## Rv3054c (NADPH-dependent FMN reductase-like domain-containing protein) in Mycobacterium tuberculosis

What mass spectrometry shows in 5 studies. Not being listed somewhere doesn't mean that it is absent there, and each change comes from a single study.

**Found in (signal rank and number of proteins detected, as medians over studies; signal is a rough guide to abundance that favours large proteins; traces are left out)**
cultured cells — no. 1300 of 2500 (3 studies, 990 to 1400)

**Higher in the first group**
DETA/NO (2 h) vs untreated — Mycobacterium tuberculosis H37Rv cultured in Middlebrook 7H9 broth — 35x (n=3)
DETA/NO (6 h) vs untreated — Mycobacterium tuberculosis H37Rv cultured in Middlebrook 7H9 broth — 120x (n=3)
DETA/NO (20 h) vs untreated — Mycobacterium tuberculosis H37Rv cultured in Middlebrook 7H9 broth — 540x (n=3)
corramycin (0.125x MIC, 5 d) vs DMSO — Mycobacterium tuberculosis H37Ra cells grown in 7H9 medium with OADC — 4.5x (n=4)